**Ixodes ricinus A0A131Y5D8 (putative serine protease inhibitor)**

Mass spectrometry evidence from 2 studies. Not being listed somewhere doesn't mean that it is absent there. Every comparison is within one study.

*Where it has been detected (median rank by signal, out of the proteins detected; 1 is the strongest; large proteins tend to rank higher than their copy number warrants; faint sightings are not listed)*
* eggs; no. 5 of 210 (1 study)

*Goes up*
* 4 days after detachment vs unfed — midgut of adult female Ixodes ricinus ticks — quantified only in 4 days after detach (n=3)
* 6 days after detachment vs unfed — midgut of adult female Ixodes ricinus ticks — quantified only in 6 days after detach (n=3)
* 11 days after detachment vs unfed — midgut of adult female Ixodes ricinus ticks — quantified only in 11 days after detach (n=3)